# Rattus norvegicus Cdkn2c (Cyclin-dependent kinase inhibitor 2C)

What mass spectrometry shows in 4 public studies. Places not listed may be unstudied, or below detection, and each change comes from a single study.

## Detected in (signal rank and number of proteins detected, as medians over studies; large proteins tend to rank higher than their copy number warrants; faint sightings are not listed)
* PC12 cells — no. 1300 of 3900 (1 study)
* lung — no. 3000 of 7600 (2 studies, 2400 to 3500)
* NR8383 cells — no. 3400 of 6000 (1 study)